Oryctolagus cuniculus Aspartate aminotransferase (GOT1)

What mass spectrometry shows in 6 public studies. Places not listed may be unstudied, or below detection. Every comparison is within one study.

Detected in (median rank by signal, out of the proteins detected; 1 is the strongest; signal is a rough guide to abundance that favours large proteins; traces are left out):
liver | rank 41 of 800 (3 studies, 40 to 89)
liver (Oryctolagus cuniculus with Rabbit haemorrhagic disease virus) | rank 74 of 1200 (1 study)
heart left ventricle | rank 140 of 4300 (1 study)
seminal plasma | rank 75 of 390 (1 study)

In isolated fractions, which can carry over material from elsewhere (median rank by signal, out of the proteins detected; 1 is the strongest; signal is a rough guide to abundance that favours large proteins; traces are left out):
brain, extracellular vesicles | rank 120 of 1600 (1 study)